**Homo sapiens PARN (Poly(A)-specific ribonuclease PARN) [O95453] (entries 1 to 226 of 678)**

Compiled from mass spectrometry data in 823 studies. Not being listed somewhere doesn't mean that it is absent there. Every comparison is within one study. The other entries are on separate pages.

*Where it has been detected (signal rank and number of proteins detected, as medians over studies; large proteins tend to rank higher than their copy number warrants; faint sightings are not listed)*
JJN-3 cells  rank 450 of 8400 (1 study)
fibroblasts (Homo sapiens with Human betaherpesvirus 5)  rank 560 of 6900 (1 study)
cervical squamous cell carcinoma cells  rank 630 of 6300 (1 study)
NCI-H929 cells  rank 820 of 8500 (1 study)
foreskin fibroblasts  rank 760 of 7200 (1 study)
OCI-Ly1 cells  rank 870 of 7900 (1 study)
Flp-In T-REx 293 cells  rank 930 of 8300 (1 study)
anterior lens capsule  rank 780 of 5500 (1 study)
embryoid bodies  rank 930 of 7200 (1 study)
MEL202 R625G-DEG cells  rank 970 of 7900 (1 study)
ovarian clear cell carcinoma cells  rank 860 of 6100 (1 study)
T2 cells  rank 810 of 4700 (1 study)
tumor pericytes  rank 920 of 5600 (1 study)
SNU-C5 cells (Homo sapiens with Escherichia coli)  rank 1200 of 9100 (1 study)
A549-hACE2 cells  rank 1000 of 6700 (1 study)
N/TERT-1 keratinocytes  rank 1000 of 6900 (1 study)
iPSC-derived retinal pigment epithelium  rank 1100 of 7600 (1 study)
SNU-C5 cells  rank 1100 of 8000 (1 study)
A549-hACE2 cells (Homo sapiens with Severe acute respiratory syndrome coronavirus 2)  rank 1000 of 6700 (1 study)
testis  rank 970 of 5700 (1 study)
RC-K8 cells  rank 1100 of 7800 (1 study)
A-498 cells  rank 1100 of 7400 (1 study)
embryonic stem cells  rank 1100 of 7100 (6 studies, 850 to 1900)
intrahepatic cholangiocarcinoma cell lines  rank 690 of 2700 (1 study)
AsPC-1 cells  rank 990 of 5300 (2 studies, 930 to 1100)
NALM-6 cells  rank 1300 of 8100 (1 study)
stem cell-derived cerebral organoids  rank 1100 of 5600 (1 study)
LS1034 cells  rank 1300 of 7900 (1 study)
Burkitt lymphoma tumor  rank 1000 of 4900 (1 study)
MFM223 and MDA-MB-231 cells  rank 1200 of 6900 (1 study)
A375R cells  rank 1100 of 5600 (1 study)
1BR3-hTERT cells  rank 1300 of 7400 (1 study)
naive pluripotent stem cells  rank 1000 of 4300 (1 study)
GP2d cells  rank 1200 of 6200 (1 study)
TEX cells  rank 1300 of 6800 (1 study)
HaCaT cells (Homo sapiens with Human alphaherpesvirus 1)  rank 1200 of 5800 (1 study)
bone marrow plasma cells  rank 1200 of 5900 (1 study)
A549 cells (Homo sapiens with Human adenovirus C serotype 5)  rank 1200 of 5600 (1 study)
GSC456 glioblastoma stem cells  rank 1400 of 7000 (1 study)
TIG-3 cells  rank 1300 of 6700 (1 study)
K029A cells  rank 1300 of 6600 (1 study)
NCI-H1568 cells  rank 1400 of 7200 (1 study)
hTERT RPE-1 cells  rank 1400 of 7100 (3 studies, 1400 to 2300)
soleus muscle  rank 1300 of 5800 (1 study)
A549 cells (Homo sapiens with Influenza A virus)  rank 1500 of 7100 (4 studies, 530 to 2000)
urothelial cells  rank 1500 of 7500 (1 study)
Ishikawa cells  rank 1400 of 6800 (1 study)
KYSE-270 cells  rank 1600 of 8300 (1 study)
vertebra bone marrow  rank 1300 of 5400 (1 study)
urothelial cells (Homo sapiens with BK polyomavirus)  rank 1500 of 7500 (1 study)
Flp-In 293 cells  rank 1600 of 7700 (1 study)
SEM cells  rank 1600 of 8100 (1 study)
MCF10A cells  rank 1400 of 6300 (7 studies, 750 to 3100)
hematopoietic stem cells  rank 1100 of 3500 (1 study)
Panc-1 cells  rank 1500 of 6600 (5 studies, 1200 to 3400)
SK-MEL-2 cells  rank 1600 of 8000 (1 study)
cultured cancer cells  rank 1700 of 8300 (1 study)
HL-60 cells  rank 1400 of 5500 (4 studies, 900 to 2900)
A375 cells  rank 1400 of 6000 (13 studies, middle half 1100 to 1800)
HAP1 cells  rank 1600 of 7100 (11 studies, middle half 1300 to 2100)
OMM2.3 cells  rank 1100 of 3300 (1 study)
lymphoma cell lines  rank 1800 of 9100 (1 study)
LP-1 cells  rank 1700 of 8100 (1 study)
renal proximal tubular epithelial cells  rank 1600 of 7500 (1 study)
A549 cells  rank 1500 of 6400 (24 studies, middle half 1200 to 2000)
mesenchymal stem cells  rank 1600 of 6900 (2 studies, 690 to 2500)
BT-549 cells  rank 1600 of 7000 (3 studies, 1500 to 3300)
RPE1 cells  rank 1400 of 5100 (2 studies, 1100 to 1700)
HMy2.C1R cells  rank 1700 of 7700 (1 study)
giant cell tumor of bone cells  rank 1700 of 7000 (1 study)
LNCaP cells  rank 1500 of 6000 (7 studies, 1100 to 2900)
SD-1 cells  rank 1500 of 5700 (1 study)
MCF7 and T47D cells  rank 1700 of 7400 (1 study)
MDA-MB-435 cells  rank 900 of 2000 (1 study)
renal proximal tubular epithelial cells (Homo sapiens with BK polyomavirus)  rank 1700 of 7500 (1 study)
mammary epithelial and breast cancer cell lines  rank 1300 of 4300 (1 study)
LM2 cells  rank 1700 of 7400 (1 study)
A673 cells  rank 1600 of 5900 (2 studies, 1400 to 1700)
Jurkat cells  rank 1600 of 6300 (16 studies, middle half 1400 to 1900)
HFFF-TERT fibroblasts  rank 1700 of 6900 (2 studies, 1600 to 1900)
EBC-1 cells  rank 1800 of 7100 (1 study)
Hs 578T cells  rank 1500 of 5500 (1 study)
HFFF-TERT fibroblasts (Homo sapiens with Vaccinia virus)  rank 1700 of 6900 (2 studies, 1600 to 1800)
hESC-derived organoids  rank 1800 of 7200 (1 study)
pelvis bone marrow  rank 1600 of 5500 (1 study)
ARPE-19 cells  rank 1900 of 8300 (1 study)
SU.86.86 cells  rank 1900 of 7900 (1 study)
iPSC-derived neurons  rank 1800 of 6900 (5 studies, 280 to 5500)
EA.hy926 cells  rank 1900 of 7900 (2 studies, 1600 to 2300)
gastric cancer cell lines  rank 1900 of 7500 (1 study)
A549 cells (Homo sapiens with Influenza B virus)  rank 1600 of 5300 (1 study)
K562 cells  rank 1800 of 6500 (20 studies, middle half 1300 to 2500)
Ramos cells  rank 1700 of 5500 (4 studies, 1600 to 3400)
pancreatic duct-like organoids  rank 1600 of 5000 (2 studies, 360 to 2800)
pancreatic stellate cells  rank 1500 of 4200 (1 study)
1321N1 cells  rank 2400 of 11000 (1 study)
induced pluripotent stem cells  rank 2000 of 7700 (15 studies, middle half 1400 to 2200)
MelJuSo cells  rank 1600 of 5000 (2 studies, 1500 to 1800)
pancreatic cancer cells  rank 1800 of 6300 (3 studies, 1300 to 2300)
HFFF-TERT fibroblasts (Homo sapiens with Human betaherpesvirus 5)  rank 1900 of 7000 (2 studies, 1700 to 2100)
PSN1 cells  rank 2200 of 8900 (1 study)
RPMI-8226 cells  rank 1800 of 6200 (2 studies, 1300 to 2300)
HCT116 cells  rank 1700 of 5400 (32 studies, middle half 1400 to 2000)
MDA-MB-231-LM2 cells  rank 1700 of 5600 (1 study)
Calu-3 cells  rank 2000 of 7400 (2 studies, 1400 to 2600)
OPM-2 cells  rank 2100 of 8100 (1 study)
Calu-3 cells (Homo sapiens with Severe acute respiratory syndrome coronavirus 2)  rank 2000 of 7400 (4 studies, 1300 to 2600)
OCI-AML2 cells  rank 1700 of 5200 (2 studies, 1300 to 2100)
SW1990 cells  rank 2000 of 7000 (1 study)
LNCaP AI cells  rank 1900 of 6700 (1 study)
HEK293 Flp-In cells  rank 2200 of 8400 (1 study)
Merkel cell carcinoma xenograft tumor (Homo sapiens with Mus musculus)  rank 2400 of 11000 (1 study)
Huh7 cells (Homo sapiens with MERS coronavirus)  rank 2000 of 6900 (1 study)
CD4+ T cells  rank 2100 of 7700 (2 studies, 1700 to 2500)
A431 cells  rank 2100 of 7900 (3 studies, 1600 to 2100)
H1944 cells  rank 1200 of 2700 (1 study)
AML cells  rank 1800 of 5800 (4 studies, 490 to 2700)
SK-BR-3 cells  rank 1800 of 5700 (2 studies, 1100 to 2500)
SK-MEL-28 cells  rank 2000 of 7000 (2 studies, 1900 to 2100)
mobilized peripheral blood CD34+ cells  rank 2200 of 8300 (1 study)
OECM-1 cells  rank 2000 of 6700 (1 study)
EOL-1 cells  rank 1800 of 5900 (1 study)
SIG-M5 cells  rank 1800 of 5800 (1 study)
WM239A cells  rank 2000 of 7200 (1 study)
SW620 cells  rank 2000 of 6700 (4 studies, 570 to 2800)
HaCaT cells  rank 1800 of 5800 (5 studies, 1200 to 2600)
imBMEP-A cells  rank 1400 of 3500 (1 study)
pluripotent stem cells  rank 1800 of 5600 (1 study)
HEK293 cells  rank 2000 of 6600 (39 studies, middle half 1600 to 2600)
skin-derived mast cells  rank 1600 of 4100 (1 study)
MRC-5 cells  rank 1400 of 3500 (1 study)
Huh7 cells (Homo sapiens with SARS coronavirus)  rank 2000 of 6500 (1 study)
OVCAR-8 cells  rank 2000 of 6300 (2 studies, 1100 to 2800)
D283 Med cells  rank 2400 of 9600 (1 study)
osteosarcoma cells  rank 2100 of 7100 (1 study)
ML-2 cells  rank 1900 of 5800 (1 study)
T47D cells  rank 1700 of 4800 (7 studies, 700 to 2600)
Caco-2 cells  rank 2000 of 6800 (3 studies, 2000 to 3000)
MOLT-4 cells  rank 1800 of 5600 (2 studies, 1500 to 2200)
HepG2 cells  rank 1900 of 5800 (21 studies, middle half 1700 to 2100)
RKO cells  rank 1900 of 5600 (8 studies, middle half 1700 to 1900)
T24 cells  rank 1900 of 5700 (3 studies, 860 to 2700)
A549-ACE2 cells  rank 1900 of 5700 (3 studies, 780 to 2400)
Ewing sarcoma xenograft tumors (Homo sapiens with Mus musculus)  rank 1900 of 5600 (1 study)
SUM159PT cells  rank 1900 of 5600 (5 studies, 830 to 2700)
NCI-H2030 cells  rank 2000 of 6500 (2 studies, 1700 to 2300)
CD34+ hematopoietic stem/progenitor cells  rank 2100 of 7000 (1 study)
QBI-293 cells  rank 2100 of 7000 (1 study)
iPS cells  rank 1600 of 3800 (4 studies, 1200 to 2900)
A549-ACE2 cells (Homo sapiens with Severe acute respiratory syndrome coronavirus 2)  rank 1900 of 5700 (3 studies, 800 to 2300)
CuFi-5 cells  rank 1500 of 3700 (1 study)
leukemic stem/progenitor cells  rank 2200 of 7800 (1 study)
PL-21 cells  rank 1900 of 5700 (1 study)
H9 embryonic stem cells  rank 1700 of 4600 (1 study)
OCI-AML3 cells  rank 1700 of 4300 (3 studies, 740 to 2000)
BT-474 cells  rank 2000 of 5800 (4 studies, 1300 to 3000)
HMC3 cells  rank 2300 of 8100 (2 studies, 1900 to 2700)
Mast97 cells  rank 2400 of 8700 (1 study)
NCI-H660 cells  rank 2500 of 9500 (1 study)
prostate cancer cells  rank 2400 of 8400 (2 studies, 1500 to 3200)
acute myeloid leukemia cells  rank 1700 of 4300 (1 study)
T-REx-293 cells  rank 2200 of 7100 (2 studies, 1800 to 2500)
HFFF2 cells  rank 2100 of 6700 (1 study)
SK-MEL-239 cells  rank 1800 of 4700 (1 study)
MM.1S cells  rank 2000 of 5900 (7 studies, 830 to 2400)
H460 cells  rank 1800 of 4800 (2 studies, 1300 to 2300)
SNU-423 cells  rank 2100 of 6600 (1 study)
SKM-1 cells  rank 2000 of 6000 (1 study)
MAST109 cells  rank 2400 of 8700 (1 study)
LS180 cells  rank 2700 of 11000 (1 study)
HT-29 cells  rank 2300 of 7500 (5 studies, 1300 to 3200)
glioblastoma cells  rank 2200 of 7200 (3 studies, 1500 to 4100)
trophectoderm-like cells  rank 2400 of 8600 (1 study)
RS4;11 cells  rank 2000 of 5800 (1 study)
AML blasts  rank 2000 of 5800 (2 studies, 1200 to 2800)
mature monocyte-derived dendritic cells (Homo sapiens with human herpesvirus 1)  rank 1600 of 3800 (1 study)
cultured breast cell line  rank 2200 of 6900 (1 study)
OMM2.5 cells  rank 1500 of 3400 (1 study)
HEL cells  rank 2000 of 5500 (1 study)
LGG275 astrocytoma cells  rank 1900 of 5300 (1 study)
iPSC-derived cardiac cells  rank 2200 of 6800 (1 study)
U-87 MG cells  rank 2400 of 7900 (2 studies, 1800 to 3000)
Caco-2 cells (Homo sapiens with Severe acute respiratory syndrome coronavirus 2)  rank 2100 of 6300 (2 studies)
GAMG cells  rank 2200 of 7000 (2 studies, 2100 to 2400)
A549-ACE2 cells (Homo sapiens with Severe acute respiratory syndrome-related coronavirus)  rank 2000 of 5700 (1 study)
iPSC-derived neural cells  rank 2500 of 8300 (1 study)
melanoma  rank 2300 of 7400 (2 studies, 1300 to 3400)
bladder cancer cell lines  rank 1900 of 4900 (1 study)
RCC4 cells  rank 2200 of 6300 (1 study)
THP-1 macrophages (Homo sapiens with Vaccinia virus)  rank 2300 of 7200 (1 study)
naive T cells  rank 2000 of 5400 (1 study)
C-28/I2 cells  rank 1700 of 3800 (1 study)
CHP-212 cells  rank 1200 of 1900 (1 study)
MOLM-13 cells  rank 2100 of 5800 (3 studies, 1500 to 2300)
SW1710 cells  rank 1400 of 2500 (1 study)
KMS-34 cells  rank 1900 of 4700 (1 study)
22Rv1 cells  rank 2100 of 5600 (6 studies, 1100 to 2800)
proximal tubular epithelial cells  rank 2200 of 6400 (1 study)
AMO-1 cells  rank 1700 of 3900 (2 studies, 1700 to 1800)
ME-1 cells  rank 2100 of 5800 (1 study)
iPSC-derived midbrain progenitor cells  rank 2300 of 6700 (1 study)
KG-1 cells  rank 2200 of 6000 (1 study)
KM12 cells  rank 2100 of 5500 (2 studies, 2000 to 2100)
LX-2 cells  rank 2400 of 7300 (2 studies, 2300 to 2500)
tumor  rank 2200 of 6200 (1 study)
SW1463 cells  rank 2600 of 8600 (1 study)
OV231 cells  rank 2400 of 7200 (1 study)
JeKo-1 cells  rank 2100 of 5500 (1 study)
H1299 cells  rank 2200 of 5900 (2 studies, 1600 to 2800)
RD cells  rank 2500 of 7700 (2 studies, 2200 to 2800)
KM12SM cells  rank 2300 of 6700 (1 study)
fibroblasts (Homo sapiens with Murine respirovirus)  rank 2400 of 7300 (1 study)
MIA PaCa-2 cells  rank 2200 of 6100 (9 studies, middle half 1700 to 2400)
SK-MEL-147 cells  rank 2600 of 8000 (1 study)
bone marrow mesenchymal stem cells  rank 2400 of 7100 (1 study)
memory T cells  rank 2100 of 5500 (1 study)
SKOV3-IP1 cells  rank 2300 of 6300 (1 study)
Huh7 cells  rank 2500 of 7400 (9 studies, middle half 1900 to 3000)
peripheral blood mononuclear cells  rank 2300 of 6100 (4 studies, 1700 to 3200)
T-ALL cells  rank 2500 of 7500 (1 study)
PLB-985 cells  rank 2200 of 5900 (1 study)
THP-1 cells (Homo sapiens with Semliki Forest virus)  rank 2000 of 4900 (1 study)
BT-20 cells  rank 2200 of 6000 (2 studies, 2000 to 2500)
NB4 cells  rank 2000 of 4900 (2 studies, 1700 to 2300)
OCI-AML5 cells  rank 2200 of 5900 (1 study)
KM12L4a cells  rank 2200 of 5600 (1 study)